**Chlorocebus sabaeus Ecm29 proteasome adaptor and scaffold (ECPAS)**

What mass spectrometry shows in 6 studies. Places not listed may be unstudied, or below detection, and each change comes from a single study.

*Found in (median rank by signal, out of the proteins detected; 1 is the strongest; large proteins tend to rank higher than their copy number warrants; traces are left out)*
• Vero E6 cells (Chlorocebus sabaeus with Severe acute respiratory syndrome coronavirus 2) [rank 890 of 4300 (4 studies, 140 to 2200)]
• COS-7 cells [rank 1200 of 7900 (1 study)]
• Vero E6 cells [rank 1100 of 5100 (2 studies, 160 to 2100)]

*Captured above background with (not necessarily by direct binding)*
• GFP-Rac1 Q61L pull-down vs GFP alone, in anti-GFP pull-downs from transfected COS7 cells: 15× (n=3)
• GFP-Rac1 P29S/Q61L pull-down vs GFP alone, in anti-GFP pull-downs from transfected COS7 cells: 21× (n=3)